Title: RDX Radixin, Gallus gallus [Q9PU45]

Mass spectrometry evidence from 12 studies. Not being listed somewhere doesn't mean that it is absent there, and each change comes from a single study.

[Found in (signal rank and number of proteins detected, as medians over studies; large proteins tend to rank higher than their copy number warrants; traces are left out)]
  brain	no. 170 of 6300 (1 study)
  breast muscle	no. 290 of 1300 (1 study)
  DT40 cells	no. 640 of 5100 (2 studies, 540 to 740)
  liver	no. 710 of 5300 (1 study)
  embryonic fibroblasts	no. 520 of 2300 (1 study)
  bursa of Fabricius (Gallus gallus with Reticuloendotheliosis virus)	no. 970 of 5600 (1 study)
  DF-1 cells (Gallus gallus with Infectious bursal disease virus)	no. 840 of 2900 (1 study)
  DF-1 cells	no. 850 of 2800 (1 study)
  chondrogenic micromass culture	no. 1500 of 5900 (1 study)
  midbrain	no. 2100 of 5800 (1 study)

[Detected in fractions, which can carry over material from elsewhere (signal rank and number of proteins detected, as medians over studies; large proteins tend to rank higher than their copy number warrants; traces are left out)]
  pectoralis major muscle, sarcoplasmic reticulum	no. 320 of 1700 (1 study)
  DT40 cells, chromatin	no. 1500 of 5700 (1 study)

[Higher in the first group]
  day 15 vs day 1 of chondrogenic culture [chondrogenic micromass cultures from chicken embryonic limb bud chondroprogenitor cells]: 1.9x (n=3)
  day 6 vs day 1 of chondrogenic culture [chondrogenic micromass cultures from chicken embryonic limb bud chondroprogenitor cells]: 1.7x (n=3)

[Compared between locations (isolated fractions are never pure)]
  migrasomes (collagen) vs cell body [Gallus gallus embryo cells]: 2x higher (n=3)